**TG 17:0_32:0**

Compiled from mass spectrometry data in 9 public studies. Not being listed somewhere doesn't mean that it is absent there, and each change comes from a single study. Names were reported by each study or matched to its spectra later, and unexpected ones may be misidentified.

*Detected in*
blood plasma (Homo sapiens)  3 studies
blood serum (Homo sapiens)  1 study
umbilical cord blood plasma (Homo sapiens)  1 study
T-47D cells (Homo sapiens)  1 study
A549 cells (Homo sapiens)  1 study
bone marrow-derived macrophages (Mus musculus)  1 study
liver (Mus musculus)  1 study

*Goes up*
acetylated LDL preload vs untreated, in bone marrow-derived macrophages from male C57BL/6J mice: 7.1-fold (n=4)
TLR2 ligand (48 h) vs untreated, in bone marrow-derived macrophages from male C57BL/6J mice: 2.6-fold (n=4)
TLR3 ligand (48 h) vs untreated, in bone marrow-derived macrophages from male C57BL/6J mice: 13-fold (n=4)
TLR4 ligand (48 h) vs untreated, in bone marrow-derived macrophages from male C57BL/6J mice: 35-fold (n=4); this study has 5 more such comparisons
TLR2 ligand (24 h) vs untreated, in bone marrow-derived macrophages differentiated in culture from C57BL/6J mice: 2-fold (n=4)
TLR3 ligand (24 h) vs untreated, in bone marrow-derived macrophages differentiated in culture from C57BL/6J mice: 1.5-fold (n=4)
TLR4 ligand (24 h) vs untreated, in bone marrow-derived macrophages differentiated in culture from C57BL/6J mice: 2.5-fold (n=4)
TLR7 ligand (24 h) vs untreated, in bone marrow-derived macrophages differentiated in culture from C57BL/6J mice: 2-fold (n=4); this study has 6 more such comparisons
TLR2 ligand (48 h) vs untreated, wild type, in bone marrow-derived macrophages from C57BL/6J mice: 4.7-fold (n=4)
TLR3 ligand (48 h) vs untreated, wild type, in bone marrow-derived macrophages from C57BL/6J mice: 8.1-fold (n=3)
TLR4 ligand (48 h) vs untreated, wild type, in bone marrow-derived macrophages from C57BL/6J mice: 22-fold (n=4)
TLR2 ligand (48 h) vs untreated, TRIF knockout, in bone marrow-derived macrophages from C57BL/6J mice: 3.2-fold (n=4); this study has 2 more such comparisons
TLR2 ligand (48 h) vs untreated, in bone marrow-derived macrophages from C57BL/6J mice: 5.3-fold (n=4)
TLR3 ligand (48 h) vs untreated, in bone marrow-derived macrophages from C57BL/6J mice: 19-fold (n=4)
TLR4 ligand (48 h) vs untreated, in bone marrow-derived macrophages from C57BL/6J mice: 34-fold (n=4)
TLR7 ligand (48 h) vs untreated, in bone marrow-derived macrophages from C57BL/6J mice: 26-fold (n=4); this study has 2 more such comparisons
interferon-beta vs untreated, in bone marrow-derived macrophages from C57BL/6J mice, wild-type: 3.1-fold (n=4)
interferon-gamma vs untreated, in bone marrow-derived macrophages from C57BL/6J mice, wild-type: 1.7-fold (n=4)
TLR3 ligand vs untreated, in bone marrow-derived macrophages from C57BL/6J mice, wild-type: 7.5-fold (n=4)
TLR4 ligand vs untreated, in bone marrow-derived macrophages from C57BL/6J mice, wild-type: 17-fold (n=4); this study has 4 more such comparisons
giredestrant (1 nM, 7 days) vs DMSO, in human MCF-7 breast cancer cells: 1.5-fold (n=4)
giredestrant plus palbociclib (7 days) vs DMSO, in human MCF-7 breast cancer cells: 2.2-fold (n=4)

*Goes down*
doxycycline vs no doxycycline, luciferase construct, in human A549 lung cancer cells with doxycycline-inducible NRF2 shRNA and rescue construct: 1.6-fold (n=4)
chronic 10% CCl4 vs olive oil control, in liver of adult male mice: 1.6-fold (n=6)